ccoP, Cbb3-type cytochrome c oxidase subunit, Pseudomonas aeruginosa

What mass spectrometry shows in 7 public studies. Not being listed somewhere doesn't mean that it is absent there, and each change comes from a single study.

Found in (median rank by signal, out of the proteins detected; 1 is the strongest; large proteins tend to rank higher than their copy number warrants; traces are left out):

• pellicle biofilm | rank 310 of 1800 (1 study)
• cultured cells | rank 550 of 2400 (6 studies, 100 to 1200)

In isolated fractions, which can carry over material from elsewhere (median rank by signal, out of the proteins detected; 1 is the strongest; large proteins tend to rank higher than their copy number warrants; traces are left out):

• cultured cells, polyphosphate granule-enriched pellet | rank 170 of 720 (1 study)

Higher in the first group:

• Pseudomonas aeruginosa PA14 cultures; SsoPox W263I lactonase vs inactive SsoPox 5A8: 2.3-fold (n=4)
• Pseudomonas aeruginosa PA14 cultures; SsoPox W263I plus GcL lactonases vs inactive SsoPox 5A8: 2.1-fold (n=4)
• Pseudomonas aeruginosa UCBPP-PA14 cells in MOPS minimal medium; nutrient-replete growth vs 48 h nitrogen starvation: 1.9-fold (n=4)